# Mitogen activated protein kinase kinase kinase 27 (MAPKKK27) in Oryza sativa

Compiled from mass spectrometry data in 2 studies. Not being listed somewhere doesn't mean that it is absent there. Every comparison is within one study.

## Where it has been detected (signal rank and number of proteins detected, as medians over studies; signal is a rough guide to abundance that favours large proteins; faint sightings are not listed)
* leaf: #3800 of 10000 (1 study)

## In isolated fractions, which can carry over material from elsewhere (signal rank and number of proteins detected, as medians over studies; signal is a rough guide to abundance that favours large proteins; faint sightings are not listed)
* etiolated seedling, plasma membrane: #140 of 1500 (1 study)
* leaf, plasma membrane: #250 of 2000 (1 study)
* leaf sheath, plasma membrane: #410 of 1900 (1 study)